# TGGT1_209260 putative cytochrome c oxidase subunit in Toxoplasma gondii

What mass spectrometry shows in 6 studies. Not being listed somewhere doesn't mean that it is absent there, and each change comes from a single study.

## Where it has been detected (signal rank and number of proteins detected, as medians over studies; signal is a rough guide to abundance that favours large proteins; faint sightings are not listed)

* tachyzoites: rank 590 of 4400 (3 studies, 420 to 670)
* cultured cells: rank 470 of 2600 (1 study)

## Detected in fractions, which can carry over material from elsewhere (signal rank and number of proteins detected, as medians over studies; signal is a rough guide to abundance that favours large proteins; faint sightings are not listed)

* tachyzoites, cytoskeleton: rank 270 of 980 (1 study)

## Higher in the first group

* 1% oxygen vs 21% oxygen, in parasites with wild-type TgPRO [Toxoplasma gondii tachyzoites (RH dKU80 background) complemented with TgPRO, grown in human fibroblasts and isolated]: 1.4× (n=3)
* 1% oxygen vs 21% oxygen, in parasites with RNA-binding-deficient TgPRO mutant [Toxoplasma gondii tachyzoites (RH dKU80 background) complemented with TgPRO, grown in human fibroblasts and isolated]: 1.6× (n=3)